**non-reducing end alpha-L-arabinofuranosidase (LOC100806458), Glycine max**

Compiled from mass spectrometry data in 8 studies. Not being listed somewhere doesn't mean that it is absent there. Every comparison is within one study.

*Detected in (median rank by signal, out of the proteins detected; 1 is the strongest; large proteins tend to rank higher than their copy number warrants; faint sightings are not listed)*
  seed; rank 490 of 3500 (1 study)
  leaf (Glycine max with Tetranychus urticae); rank 350 of 840 (1 study)
  leaf; rank 640 of 1900 (3 studies, 310 to 1400)
  miso (microbial community with Glycine max); rank 610 of 1200 (1 study)
  tofu; rank 720 of 1300 (1 study)
  root; rank 1500 of 5500 (1 study)
  alternative protein food; rank 1400 of 4300 (1 study)
  radicle; rank 1500 of 3100 (1 study)